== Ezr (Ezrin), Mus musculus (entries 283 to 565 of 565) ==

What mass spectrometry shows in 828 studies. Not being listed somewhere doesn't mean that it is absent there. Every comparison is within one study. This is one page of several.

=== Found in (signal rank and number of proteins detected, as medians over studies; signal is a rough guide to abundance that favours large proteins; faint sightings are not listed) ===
pancreatic islets [#1600 of 5900 (5 studies, 800 to 2300)]
peritoneal macrophages [#1700 of 6800 (1 study)]
hepatocellular carcinoma tumor [#700 of 1100 (1 study)]
corpus callosum [#1500 of 5100 (2 studies, 1500 to 1600)]
neuroblastoma tumor [#1900 of 8200 (2 studies, 1000 to 2900)]
ear dermis [#1000 of 2000 (1 study)]
bEnd.3 cells [#1700 of 5300 (2 studies, 1200 to 2200)]
immortalized bone marrow-derived macrophages [#1600 of 4400 (5 studies, 1500 to 3800)]
motor cortex [#1100 of 2100 (1 study)]
medial prefrontal cortex [#1200 of 2400 (1 study)]
embryo [#1800 of 5400 (2 studies, 400 to 3200)]
hypothalamus [#1900 of 6000 (5 studies, 1100 to 2900)]
primary neurons [#2300 of 9200 (1 study)]
spermatocytes [#2100 of 7000 (1 study)]
muscle stem cells [#1900 of 5900 (2 studies, 960 to 2800)]
IMG microglial cells [#2200 of 7700 (2 studies, 1800 to 2700)]
skeletal muscle [#2100 of 6500 (3 studies, 1900 to 2300)]
testis [#2000 of 5900 (7 studies, 1300 to 3000)]
spermatogonia [#2100 of 5900 (2 studies, 1500 to 2600)]
dentate gyrus granule cell layer [#1700 of 3700 (1 study)]
cerebrospinal fluid [#1200 of 2000 (2 studies, 950 to 1500)]
subcutaneous adipose tissue [#2200 of 6200 (2 studies, 1500 to 2900)]
microglia [#2100 of 5600 (10 studies, middle half 1000 to 2700)]
back skin dermis [#1200 of 1900 (1 study)]
fetal liver HSPCs [#1700 of 3800 (1 study)]
midbrain [#2000 of 5100 (1 study)]
liver [#2200 of 5300 (55 studies, middle half 1600 to 2700)]
brainstem [#2100 of 5000 (2 studies, 1200 to 3000)]
cerebral microvessels [#1500 of 2300 (1 study)]
hippocampal CA pyramidal cell layer [#1900 of 3800 (1 study)]
aorta [#2200 of 4800 (1 study)]
muscle [#1800 of 3500 (1 study)]
mammary xenograft tumor (Homo sapiens with Mus musculus) [#2900 of 8100 (1 study)]
spinal cord [#1800 of 3400 (4 studies, 1500 to 2100)]
oocytes [#2000 of 3700 (3 studies, 1300 to 2700)]
late 1-cell embryo [#2400 of 5200 (2 studies, 1700 to 3200)]
subcutaneous white adipose tissue [#2700 of 6100 (1 study)]
late 2-cell embryo [#2500 of 5200 (2 studies, 2300 to 2800)]
MIN6 cells [#2700 of 5600 (2 studies, 1100 to 4200)]
liver endothelial cells [#2300 of 4100 (1 study)]
hepatocytes [#3100 of 7700 (2 studies, 840 to 5400)]
soleus muscle [#2500 of 5000 (2 studies, 1900 to 3100)]
hippocampal graft (Homo sapiens with Mus musculus) [#3300 of 7600 (1 study)]
MII oocytes [#2800 of 5200 (2 studies, 2600 to 2900)]
morula [#2600 of 4300 (2 studies, 2200 to 3000)]
full-grown oocytes [#2600 of 4200 (1 study)]
immortalized macrophages [#2900 of 4900 (1 study)]
round spermatids [#3800 of 7000 (1 study)]
adipose tissue [#4100 of 6500 (1 study)]

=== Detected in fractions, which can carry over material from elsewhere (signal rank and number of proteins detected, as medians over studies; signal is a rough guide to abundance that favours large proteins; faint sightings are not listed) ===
T-cell blasts, T-cell immunological synaptosomes [#9 of 3300 (1 study)]
T-cell blasts, exosomes [#9 of 3100 (1 study)]
cytotoxic T cells, extracellular vesicles [#18 of 1100 (2 studies, 7 to 29)]
pancreatic cancer cell lines, culture medium [#28 of 650 (1 study)]
kidney, integral membranes [#48 of 1700 (1 study)]
HCA1 hepatocellular carcinoma cells, extracellular vesicles [#28 of 560 (1 study)]
intestinal organoids, mitochondria [#79 of 2700 (1 study)]
4T1 cells, extracellular vesicles [#52 of 1100 (1 study)]
pancreatic cancer cells, culture medium [#85 of 2800 (1 study)]
lung, extracellular vesicles [#83 of 2600 (1 study)]
lens, membranes [#30 of 330 (1 study)]
iKras PDAC cells, OOPS organic phase [#93 of 2600 (1 study)]
astrocytes, culture medium [#120 of 3400 (1 study)]
cultured cancer cell lines, extracellular vesicles [#81 of 1400 (1 study)]
bone marrow c-Kit+ cells, culture medium [#71 of 1000 (1 study)]
hepatic stellate cells, cytosol [#150 of 3100 (1 study)]
9091 pancreatic cancer cells, culture medium [#140 of 2700 (1 study)]
cerebral cortex, synaptic fraction [#120 of 1700 (1 study)]
4T1 cells, microvesicles [#62 of 460 (1 study)]
bone marrow-derived dendritic cells, phagosomes [#140 of 2300 (1 study)]
lung, integral membranes [#140 of 2200 (1 study)]
Renca cells, extracellular vesicles [#88 of 840 (1 study)]
mesothelial cells, cytosol [#200 of 4200 (1 study)]
bone marrow neutrophils, neutrophil extracellular traps (Mus musculus with SFTS virus) [#210 of 4200 (1 study)]
brain microvessels, microvascular fragments [#310 of 9100 (1 study)]
pancreatic ductal adenocarcinoma cells, integrin adhesion complexes [#67 of 420 (1 study)]
4T1 cells, big extracellular vesicles [#83 of 620 (1 study)]
cytotoxic T cells, culture medium [#110 of 1000 (1 study)]
kidney, nuclear extract [#290 of 7200 (1 study)]
MC38 cells, culture medium [#140 of 1800 (1 study)]
4T1 cells, small extracellular vesicles [#200 of 3300 (2 studies, 120 to 280)]
8661 pancreatic cancer cells, culture medium [#180 of 2600 (1 study)]
cortical cultures, culture medium (Mus musculus with Human alphaherpesvirus 1) [#180 of 2600 (1 study)]
lung, insoluble fraction [#160 of 2000 (1 study)]
embryonic stem cells, nuclear extract [#210 of 3200 (2 studies, 180 to 240)]
brain, myelin [#130 of 1300 (2 studies, 62 to 210)]
67NR cells, extracellular vesicles [#85 of 510 (1 study)]
lung, nuclear extract [#330 of 7400 (1 study)]
bone marrow neutrophils, neutrophil extracellular traps [#270 of 4600 (1 study)]
lung, soluble fraction [#180 of 1900 (1 study)]
embryonic stem cells, cytosol [#240 of 3300 (1 study)]
cortical cultures, culture medium [#210 of 2500 (1 study)]
blood plasma, extracellular vesicles [#170 of 1500 (1 study)]
TKE2 cells, extracellular vesicles [#150 of 1200 (1 study)]
retina, membranes [#300 of 4200 (1 study)]
dermal microvascular endothelial cells, extracellular vesicles [#290 of 3300 (1 study)]
C2C12 cells, cytoplasm [#420 of 6900 (1 study)]
heart left ventricle, soluble fraction [#350 of 3800 (1 study)]
brain endothelial cells, extracellular vesicles [#400 of 4900 (1 study)]
K7M2 cells, extracellular vesicles [#160 of 700 (1 study)]
embryonic fibroblasts, chromatin gradient fraction 4 [#260 of 1900 (1 study)]
brain, synaptic vesicles [#330 of 3100 (1 study)]
cerebral cortex, synaptoneurosomes [#450 of 5500 (2 studies, 310 to 590)]
3T3-J2 fibroblasts, culture medium [#200 of 1100 (1 study)]
embryonic stem cells, nucleus [#410 of 4200 (3 studies, 290 to 420)]
gastrocnemius muscle, soluble fraction [#420 of 4300 (1 study)]
brain, synaptoneurosomes [#420 of 4300 (1 study)]
striatum synaptosomes, synaptosomes [#330 of 2500 (1 study)]
MH-S cells, extracellular vesicles [#430 of 4300 (1 study)]
urinary bladder, integral membranes [#300 of 1800 (1 study)]
intestine, integral membranes [#300 of 1900 (1 study)]
embryonic fibroblasts, culture medium [#330 of 2300 (2 studies, 220 to 440)]
striatum, synaptosomes [#620 of 7800 (1 study)]
prostate dorsolateral lobe, extracellular matrix [#240 of 1200 (1 study)]
placenta, extracellular vesicles [#260 of 1200 (1 study)]
cerebral cortex, synaptosomes [#590 of 6400 (2 studies, 570 to 610)]
mesothelial cells, membranes [#570 of 6000 (1 study)]
stem cells, chromatin [#490 of 4300 (1 study)]
hippocampus, P2 membrane fraction [#400 of 2900 (1 study)]
bone marrow, cytoplasm [#650 of 7300 (1 study)]
brain endothelial cells, culture medium [#350 of 2000 (1 study)]
hippocampus, FACS-sorted mossy fiber synaptosomes [#390 of 2400 (1 study)]
E0771 LM2 cells, plasma membrane [#450 of 3300 (1 study)]
kidney, extracted fraction [#380 of 2300 (1 study)]
brain and spinal cord, myelin [#520 of 4400 (1 study)]
bone marrow, membranes [#750 of 8500 (1 study)]
frontal cortex, synaptosomes [#450 of 3000 (1 study)]
SCLC cells, extracellular vesicles [#400 of 2300 (1 study)]
iKras PDAC cells, RNA-bound proteins (OOPS interface) [#410 of 2200 (1 study)]
heart, decellularized extracellular matrix [#460 of 2600 (1 study)]
hippocampus, cytosol [#790 of 7800 (1 study)]
brain, membranes [#570 of 3900 (3 studies, 370 to 1100)]
small intestinal epithelial cells, cytosol [#640 of 4900 (1 study)]
cerebral cortex, synaptic membranes [#330 of 1100 (1 study)]
hippocampus, synaptosomes [#640 of 3900 (6 studies, 320 to 1000)]
kidney tubular epithelial cells, mitochondria [#380 of 1400 (1 study)]
pancreas, soluble fraction [#680 of 4000 (1 study)]
brown adipose tissue, mitochondria [#710 of 4300 (1 study)]
spinal cord, insoluble fraction [#680 of 3800 (1 study)]
dental epithelium, nucleus [#530 of 2000 (1 study)]
C2C12 cells, nucleus [#930 of 5800 (1 study)]
cortical neurons, membranes [#540 of 1900 (1 study)]
forebrain, integral membranes [#550 of 1900 (1 study)]
cerebral cortex, cytosol [#1100 of 8200 (1 study)]
heart, membranes [#780 of 3800 (2 studies, 780 to 790)]
J774 macrophages, light membranes [#760 of 3100 (1 study)]
retina photoreceptor segments, photoreceptor segments [#780 of 3000 (1 study)]
embryonic fibroblasts, membranes [#870 of 3700 (1 study)]
cancer-associated fibroblasts, culture medium [#860 of 3400 (1 study)]
brain, mitochondria [#860 of 3100 (1 study)]
hepatic stellate cells, membranes [#1000 of 3900 (1 study)]
embryonic stem cells, chromatin [#1500 of 7900 (1 study)]
small intestinal epithelial cells, membranes [#1500 of 6400 (1 study)]
epiblast stem cells, chromatin [#1200 of 4000 (1 study)]
pluripotent stem cells, chromatin [#1500 of 5600 (1 study)]
gonadal white adipocytes, culture medium [#1800 of 6900 (1 study)]

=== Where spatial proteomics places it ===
plasma membrane [E14TG2a cells]

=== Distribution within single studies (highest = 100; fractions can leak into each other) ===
kidney 100, brain 20, liver 11
thymus 100, spleen 67, kidney 54, lung 48
blastocyst 100, 8-cell embryo 27, late 2-cell embryo 25, morula 24, down to late 1-cell embryo 21
cultured microglia 100, BV-2 cells 33, microglia 7
kidney 100, brain 17, liver 14
kidney 100, stomach 89, large intestine 44, lung 40, down to skeletal muscle 3
posterior presomitic mesoderm 100, anterior presomitic mesoderm 62, somites 42
septum 100, frontal cortex 46, hippocampus 45, olfactory bulb 39, down to tectum 16
fractions of 4T1 cells: motile vesicles 100, large extracellular vesicles 71, small extracellular vesicles 61, blebbisomes 61, down to 2800 g pellet 39

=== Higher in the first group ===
low-quality vs standard-quality feeder layer, medium at 16 h, in conditioned medium of lethally irradiated mouse 3T3-J2 fibroblast feeder cells: 1.7x (n=3)
day 15 vs day 13, in amniotic fluid of mouse fetuses: 2.2x (n=3)
day 17 vs day 15, in amniotic fluid of mouse fetuses: 3.8x (n=3)
TLR9 ligand added vs none, in Rock1 knockout B cells stimulated with anti-IgM and anti-CD40, in splenic CD23+ B cells from mice, purified and stimulated in vitro: 1.3x (n=4)
blastocyst vs full-grown oocyte, in blastocysts from C57BL/6J female x PWK/PhJ male mice, cultured in vitro from 8-cell embryos vs full-grown oocytes of C57BL/6J female mice: 19x (n=2)
L-carnitine vs none, both under mTOR inhibitor for 5 days, in single pre-implantation mouse embryos: 2.2x (n=4)
12 days after Trypanosoma brucei brucei infection vs before infection, in control Black mice, in blood plasma of C57BL/6 (Black) mice: 15x (n=3)
12 days after Trypanosoma brucei brucei infection vs before infection, in haptoglobin-knockout mice, in blood plasma of haptoglobin-knockout mice: 5.2x (n=3)
Fa2h knockout vs wild type, at 13 months of age, in myelin purified from brains of mice: 1.4x (n=3)
lysolecithin lesion at 7 dpi vs no injection, in corpus callosum of mice: 1.8x (n=4)
lysolecithin lesion at 14 dpi vs no injection, in corpus callosum of mice: 2.1x (n=5)
8 weeks high-fat diet vs 8 weeks regular chow, in epididymal visceral white adipose tissue of mice: 2.5x (n=5)
4 weeks high-fat diet then 4 weeks chow vs 8 weeks regular chow, in epididymal visceral white adipose tissue of mice: 1.8x (n=5)
Rbm20-R636Q homozygous (DCM) vs wild type, both given PBS, in hearts of mice: 1.4x (n=4)
Rbm20 P635L knock-in vs wild type, in NP-40 soluble fraction of left ventricles of 14-17 week old mice: 1.4x (n=6)
Rbm20 R636Q knock-in vs wild type, in NP-40 soluble fraction of left ventricles of 14-17 week old mice: 1.4x (n=6)
day 4 neutrophils vs day 0 progenitors, control cells, in neutrophils differentiated from mouse Hoxb8 cells for 4 days vs mouse Hoxb8 cell-derived progenitors, before differentiation: 1.8x (n=3)
LPS (24 h) vs untreated, in wild type cells, in immortalized adult-derived mouse microglial (IMG) cells: 1.9x (n=3)
LPS (24 h) vs untreated, in Kdm5b knockout cells, in immortalized adult-derived mouse microglial (IMG) cells: 1.7x (n=3)
Pam3CSK4 (100 ng/mL, 6 h) vs untreated, in immortalized bone-marrow-derived macrophages from mice: 1.7x (n=3)
extracellular Kdo2-lipid A (1 ng/mL, 24 h) vs untreated, in immortalized bone-marrow-derived macrophages from mice: 1.9x (n=3)
transfected Kdo2-lipid A (1 ng/mL, 24 h) vs untreated, in immortalized bone-marrow-derived macrophages from mice: 1.5x (n=3)
Pam3CSK4 priming then transfected Kdo2-lipid A vs untreated, in immortalized bone-marrow-derived macrophages from mice: 2x (n=3)
differentiated enterocyte-like state (Wnt inhibition with IWP-2) vs crypt-like state (Wnt stimulation with CHIR99021), in mini-gut organoids grown from mouse Lgr5+ intestinal stem cells in Matrigel: 1.7x (n=3)
differentiated (Wnt inhibition, IWP-2) vs crypt-like (Wnt stimulation, CHIR99021), in mini-gut organoids grown in Matrigel from mouse Lgr5+ intestinal stem cells: 1.7x (n=3)
4 weeks vs 1 week of age, in kidney of C57BL/6J mice: 1.5x (n=10)
hepatocyte-specific HyD-LIR-Venus expression (Alb-Cre) vs HyD-LIR flox/flox control without Cre, in livers of 5-week-old HyD-LIR flox/flox mice: 3.8x
CCl4 vs olive oil control, in liver of male C57BL/6 mice: 1.8x (n=3)
MYC-driven hepatocellular carcinoma (MYC on) vs normal liver (MYC off), in liver of LAP-tTA/tetO-MYC mice: 5.1x (n=9)
advanced NASH (fibrotic) vs normal, in liver of mice: 1.6x (n=8)
hepatocyte-specific Atg7 knockout vs control, in cytoplasmic fraction of livers from 3-month-old C57BL/6 mice: 6.1x
hepatocyte Atg7 knockout with p62 S351A vs control, in cytoplasmic fraction of livers from 3-month-old C57BL/6 mice: 6.7x
C26 tumour-bearing cachexia vs PBS control, both vehicle-treated, in liver of adult male CD2F1 mice: 1.5x (n=4)
Neisseria OMVs (50 µg/mL, 24 h) vs PBS, in mouse macrophages in culture: 1.9x (n=3)
lean-mouse adipocyte EVs (ultracentrifugation) vs vehicle, in SILAC heavy-labelled mouse MIN6 insulinoma cells: 1.7x (n=4)
obese-mouse adipocyte EVs (ultracentrifugation) vs vehicle, in SILAC heavy-labelled mouse MIN6 insulinoma cells: 1.5x (n=4)
4F mini-oocytes (day 21) vs in vivo fully grown oocytes, in oocyte-like cells (mini-oocytes) induced in culture from mouse embryonic stem cells vs fully grown oocytes collected from ovaries of mice: 4.6x (n=3)
8F mini-oocytes (day 21) vs in vivo fully grown oocytes, in oocyte-like cells (mini-oocytes) induced in culture from mouse embryonic stem cells vs fully grown oocytes collected from ovaries of mice: 5.2x (n=3)
monocytic MDSC vs TAM, in purified monocytic myeloid-derived suppressor cells differentiated ex vivo from bone marrow of C57BL/6 mice vs ex vivo differentiated bone marrow-derived myeloid cells of C57BL/6 mice cultured in B16F0-MCSF conditioned medium: 3x (n=3)
RNF185 shRNA knockdown vs empty pLKO vector control, in mouse prostate cancer MPC3 cells: 2.5x (n=3)
rd10 retinal degeneration vs wild type, in retinas of young adult C57BL/6J mice raised in the dark until P28 then in cyclic light: 6.5x (n=6)
dietary restriction vs ad libitum feeding, in small intestinal crypts of young mice: 1.8x (n=4)
spinal cord injury (7 days) vs sham, in spinal cord of mice: 16x (n=3)
fluvastatin pre-treatment vs none, both LPS + IL-4 in normal medium, in splenic B cells from adult C57BL/6J mice: 1.6x (n=4)
human aromatase overexpression (AROM+) vs wild type, in testis of 11-month-old male mice: 3.2x (n=3)
Mov10l1 conditional knockout vs littermate control, in testes of adult mice: 3.1x (n=5)
NHWD870 (4 mg/kg, 3 weeks) vs untreated, in testis of six-week-old male C57 mice: 1.6x (n=3)

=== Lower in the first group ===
trametinib plus nintedanib (3 days) vs untreated, in secreted proteins in concentrated culture supernatant of mouse 9091 pancreatic cancer cells: 1.9x (n=3)
trametinib plus nintedanib (7 days) vs untreated, in secreted proteins in concentrated culture supernatant of mouse 9091 pancreatic cancer cells: 2.1x (n=3)
obese vs lean mice, ultracentrifugation-isolated AdEVs, in adipocyte-derived extracellular vesicles from epididymal white adipose tissue of male C57BL/6J mice, isolated by ultracentrifugation: 1.7x (n=4)
LPS + IL-4 stimulation vs naive, in primary B cells from mouse lymph nodes, activated in culture: 1.8x (n=3)
activated vs naive, in primary B cells from mouse lymph nodes: 2.1x (n=3)
LPS and IL-4 (24 h) vs naive, in CD19+ B cells sorted from lymph nodes of adult C57BL/6 mice: 1.7x (n=3)
anti-CD40 + IL-4 (40 h) vs naive, in B cells purified from lymph nodes of adult C57BL/6 mice: 3.3x (n=3)
anti-IgM (40 h) vs naive, in B cells purified from lymph nodes of adult C57BL/6 mice: 2.2x (n=3)
anti-IgM + anti-CD40 (40 h) vs naive, in B cells purified from lymph nodes of adult C57BL/6 mice: 3x (n=3)
anti-IgM + anti-CD40 + IL-4 (40 h) vs naive, in B cells purified from lymph nodes of adult C57BL/6 mice: 4.9x (n=3)
anti-IgM + IL-4 (40 h) vs naive, in B cells purified from lymph nodes of adult C57BL/6 mice: 4.3x (n=3)
FOXO inhibitor vs none, both with L-carnitine under mTOR inhibitor for 5 days, in single pre-implantation mouse embryos: 1.6x (n=5)
CD3/CD28 activation for 24 h vs non-stimulated, empty vector, in primary CD4+ T cells from mice transduced with an empty vector: 1.8x (n=4)
CD3/CD28 activation for 48 h vs non-stimulated, empty vector, in primary CD4+ T cells from mice transduced with an empty vector: 1.7x (n=4)
wild-type C. rodentium-attached cells (6 dpi) vs uninfected, in EpCAM+ colonic epithelial cells sorted from distal colon of C57BL/6 mice: 3.2x (n=3)
CRM12 C. rodentium-attached cells (6 dpi) vs uninfected, in EpCAM+ colonic epithelial cells sorted from distal colon of C57BL/6 mice: 2.9x (n=3)
oxaliplatin (50 uM, 48 h) vs vehicle, in cultured dorsal root ganglion explants of adult wild-type mice: 1.7x (n=4)
oxaliplatin (25 uM, 48 h) vs vehicle, in cultured dorsal root ganglion explants of adult wild-type mice: 1.6x (n=4)
muscle-specific Taz knockout vs wild type, both on high-fat control diet, in gastrocnemius muscle of adult male mice: 1.7x (n=5)
120 h vs 0 h, in mouse embryonic stem cell-derived gastruloids: 1.6x (n=3)
Bud23 knockout (Mck-Cre) vs Cre-negative littermate control, in hearts of 26-day-old Bud23 fl/fl mice: 2x (n=3)
Ssbp1 knockout vs control, in ultrapure mitochondria isolated from hearts of 11-week-old mice: 1.8x (n=5)
Ssbp1 knockout vs control, in ultrapure mitochondria isolated from hearts of 17-week-old mice: 2.8x (n=5)
cardiac-specific Cox10 knockout vs wild type, in heart of young mice: 1.6x (n=5)
TGFB1 vs untreated, in wild-type hepatocytes, in conditioned medium (secretome) of cultured wild-type mouse hepatocytes: 3.9x (n=4)
TGFB1 vs untreated, in c-Rel knockout hepatocytes, in conditioned medium (secretome) of cultured c-Rel knockout mouse hepatocytes: 3.2x (n=4)
Sindbis-eGFP vector (72 h) vs PBS injection, in organotypic hippocampal slice cultures from C57BL/6 mouse pups: 1.5x (n=6)
high-fat diet-induced obesity vs chow-fed control, in inguinal white adipose tissue of adult male C57BL/6J mice: 1.9x (n=5)
wild-type Citrobacter rodentium infection vs uninfected, in intestinal epithelial cells isolated from the colon of mice: 2.3x (n=2)
unilateral ureteral obstruction vs sham operation, in kidney of adult mice: 1.8x (n=5)
postnatal day 30 vs postnatal day 1, wild type, in whole lenses of postnatal day 30 C57BL/6J mice vs whole lenses of postnatal day 1 C57BL/6J mice: 1.5x (n=3)
NPLC0393 vs no NPLC0393, both with CCl4, in liver of male C57BL/6 mice: 1.4x (n=3)
4 weeks vs 1 week of age, in liver of C57BL/6J mice: 2x (n=10)
bleomycin vs saline, in Vcan heterozygous mice, in lung tissue of mice: 1.6x (n=3)
24 h activation with anti-CD3/CD28 vs resting, young mice, in naive CD4+ T cells purified from spleens of mice: 2x (n=3)
P0 vs E17, in neocortex lysate of CD-1 mice: 2x (n=3)
postnatal day 15 vs day 10, in oocytes isolated from mouse ovaries: 1.6x (n=6)
DMXAA (4 h) vs DMSO, in serum-free conditioned medium of mouse RAW264.7 macrophage cells: 1.8x (n=3)
Maea conditional knockout (Vav1-Cre) vs wild type, in sorted blood reticulocytes of mice: 1.3x (n=2)
zygotene vs leptotene spermatocytes, in sorted male germ cells from mouse testis: 1.6x (n=3)

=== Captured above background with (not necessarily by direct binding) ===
astrocyte TurboID pull-down vs tdTomato control pull-down, both PBS-injected, in streptavidin pull-downs of biotinylated proteins from cortex of adult mice with astrocyte-specific AAV expression: 5.1x (n=3)
astrocyte TurboID pull-down vs tdTomato control pull-down, both LPS-injected, in streptavidin pull-downs of biotinylated proteins from cortex of adult mice with astrocyte-specific AAV expression: 7.2x (n=3)
BMAL1 pull-down vs IgG control, ZT4, in chromatin immunoprecipitates from formaldehyde-crosslinked lung of C57BL/6N mice: 2.5x (n=3)

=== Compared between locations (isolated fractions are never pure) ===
big EVs vs small EVs, in Mus musculus 4T1 cells: 1.7x higher (n=3)
MoVes vs small EVs, in extracellular vesicles from mouse 4T1 breast cancer cells: 1.8x higher (n=3)
isolated brain endothelial cells vs full brain tissue, in Mus musculus: 3.2x higher (n=4)
cerebellum vs frontal cortex, in Mus musculus: 2.1x lower (n=8)
GFP-positive interneurons vs GFP-negative cells, both sham, in Mus musculus: 2.6x lower (n=6)
cTECs vs mTECs, in Mus musculus: 1.4x higher (n=3)
crypt region (Paneth cell-enriched) vs villi, in laser-capture microdissected regions of mouse small intestine: 2.4x lower (n=3)
kidney vs brain, in Mus musculus: 4.9x higher (n=2)
kidney vs brain, in Mus musculus: 5.7x higher (n=2)
kidney vs liver, ZT4, in Mus musculus nuclear extract: 33x higher (n=3)
kidney vs liver, ZT7, in Mus musculus nuclear extract: 35x higher (n=3)
kidney vs liver, ZT10, in Mus musculus nuclear extract: 27x higher (n=3)
liver vs kidney, in Mus musculus: 2.6x lower (n=4)
liver vs brain, in Mus musculus: 1.9x lower (n=2)
lung vs liver, ZT7, in Mus musculus nuclear extract: 31x higher (n=3)
lung vs liver, ZT10, in Mus musculus nuclear extract: 22x higher (n=3)
nucleus vs cytosol, in mouse neural stem cells: 1.5x lower (n=4)
sorted mast cells vs total peritoneal exudate cells, in Mus musculus: 1.8x lower (n=6)
podocytes vs endothelial cells, in Mus musculus: 18x higher (n=5)
posterior PSM vs anterior PSM, in Mus musculus: 1.6x higher (n=3)
outer nuclear layer vs photoreceptor segments, in control mice, in Mus musculus: 2.5x lower (n=6)
epithelial cell-enriched fraction vs whole jejunum tissue, in Mus musculus: 2x higher (n=9)
TIS vs parental cell lysate, in Mus musculus T-cell blasts: 34x higher (n=3)
exosomes vs parental cell lysate, in Mus musculus T-cell blasts: 61x higher (n=3)
TIS vs parental cell lysate, in Mus musculus T-cell blasts: 40x higher (n=3)
exosomes vs parental cell lysate, in Mus musculus T-cell blasts: 15x higher (n=3)
tendon vs central muscle, in soleus muscle of mice, dissected into parts: 3x higher (n=4)

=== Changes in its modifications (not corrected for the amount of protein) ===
K79 ubiquitylation (GlyGly on lysine) (P26040): MuRF1 overexpression vs empty vector control, in tibialis anterior muscle of adult C57BL/6 mice electroporated with plasmid: 2.7x higher (n=4)